cheY Response regulator for chemotactic signal transduction in Pseudomonas putida [Q88EW2]

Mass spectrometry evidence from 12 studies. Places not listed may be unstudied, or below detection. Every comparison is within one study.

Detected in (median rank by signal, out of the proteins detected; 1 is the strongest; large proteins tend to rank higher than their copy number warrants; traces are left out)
cultured cells: #930 of 2100 (12 studies, middle half 710 to 1000)

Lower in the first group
acetate vs glucose as carbon source, in Pseudomonas putida KT2440 wild-type strain cultures: 3.9× (n=3)

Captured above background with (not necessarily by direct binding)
PQQ8 probe vs native PQQ, in Pseudomonas putida KT2440 cells labeled in situ and enriched on streptavidin: 2.3× (n=4)